**Glutamyl-glutamine**

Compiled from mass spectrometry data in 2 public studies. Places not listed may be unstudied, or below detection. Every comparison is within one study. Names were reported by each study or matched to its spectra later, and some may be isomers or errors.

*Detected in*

• blood plasma (Mus musculus) [1 study]
• blood serum (Rattus norvegicus) [1 study]

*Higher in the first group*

• dimethyl fumarate vs vehicle, both on high-fiber diet, in blood plasma of female mice with experimental autoimmune encephalomyelitis fed a high-fiber diet: 1.9x (n=10)